CD5L, CD5 molecule like in Bos taurus

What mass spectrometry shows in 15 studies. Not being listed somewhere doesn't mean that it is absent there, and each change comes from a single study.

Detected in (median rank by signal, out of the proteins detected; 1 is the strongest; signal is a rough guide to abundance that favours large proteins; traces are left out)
milk (Bos mutus with Bos taurus) | #48 of 410 (1 study)
skeletal muscle | #110 of 940 (1 study)
milk | #78 of 410 (2 studies, 61 to 94)
blood plasma | #69 of 220 (2 studies, 62 to 76)
cottage cheese (microbial community with Bos taurus) | #160 of 700 (1 study)
Brie cheese (microbial community with Bos taurus) | #260 of 1400 (1 study)
kefir (microbial community with Bos taurus) | #160 of 390 (1 study)
corpus luteum | #440 of 1700 (1 study)
yogurt (microbial community with Bos taurus) | #290 of 580 (1 study)
sour cream (microbial community with Bos taurus) | #240 of 400 (1 study)
oocytes | #320 of 560 (1 study)
testis | #1500 of 4400 (1 study)
cumulus cells | #1400 of 2100 (1 study)

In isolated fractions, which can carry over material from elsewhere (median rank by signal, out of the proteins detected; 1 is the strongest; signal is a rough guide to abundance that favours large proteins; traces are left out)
uterine fluid, extracellular vesicles | #65 of 1600 (2 studies, 12 to 120)
milk, extracellular vesicles | #60 of 490 (1 study)
blood serum, filter-retained particles | #160 of 1100 (1 study)
infant formula, extracellular vesicles | #120 of 480 (1 study)
oviduct, decellularized extracellular matrix | #670 of 2500 (1 study)

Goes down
estrous cycle day 8-12 vs day 5-7, in corpus luteum of German Fleckvieh dairy cows: 3.6-fold (n=8)

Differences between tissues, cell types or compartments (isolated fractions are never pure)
endometrium vs oviduct, in Bos taurus decellularized extracellular matrix: 1.8-fold lower (n=10)